# TKT, Transketolase in Macaca mulatta

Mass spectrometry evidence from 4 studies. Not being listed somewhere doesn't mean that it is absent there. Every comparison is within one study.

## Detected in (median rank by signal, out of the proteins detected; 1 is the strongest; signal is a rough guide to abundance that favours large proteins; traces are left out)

- pituitary gland  rank 99 of 7200 (1 study)
- adrenal gland  rank 130 of 7100 (1 study)
- spleen  rank 140 of 6400 (1 study)
- thyroid gland  rank 120 of 5000 (1 study)
- thymus  rank 160 of 6800 (1 study)
- lung  rank 160 of 6200 (1 study)
- fallopian tube  rank 180 of 6400 (1 study)
- kidney  rank 190 of 5900 (1 study)
- skin of back  rank 190 of 5300 (1 study)
- aortic arch  rank 200 of 4800 (1 study)
- ileocecum  rank 210 of 5300 (1 study)
- cecum  rank 240 of 6500 (1 study)
- dorsolateral prefrontal cortex  rank 99 of 1100 (1 study)
- hypothalamus  rank 240 of 6100 (1 study)
- ovary  rank 200 of 4400 (1 study)
- primary visual cortex  rank 120 of 1200 (1 study)
- uterus  rank 230 of 4800 (1 study)
- carotid artery  rank 240 of 4500 (1 study)
- supramarginal gyrus  rank 300 of 6200 (1 study)
- stomach  rank 310 of 6600 (1 study)
- duodenum  rank 310 of 5900 (1 study)
- facial skin  rank 240 of 3400 (1 study)
- entorhinal cortex  rank 150 of 1300 (1 study)
- superior temporal gyrus  rank 330 of 6000 (1 study)
- hippocampus  rank 320 of 5800 (1 study)
- femoral artery  rank 270 of 3500 (1 study)
- frontal pole  rank 360 of 6000 (1 study)
- liver  rank 380 of 4900 (1 study)
- seminal plasma  rank 320 of 1600 (1 study)
- femoral vein  rank 450 of 3300 (1 study)
- pancreas  rank 680 of 5300 (1 study)
- heart  rank 1800 of 3300 (1 study)

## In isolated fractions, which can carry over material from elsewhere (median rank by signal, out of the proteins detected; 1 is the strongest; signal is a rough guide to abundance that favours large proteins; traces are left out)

- lens nucleus, water-soluble fraction  rank 34 of 180 (1 study)

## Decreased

- lens nucleus of female rhesus macaques | water-insoluble vs water-soluble fraction, young | 4.1x (n=4)
- lens nucleus of female rhesus macaques | water-insoluble vs water-soluble fraction, old | 2.9x (n=4)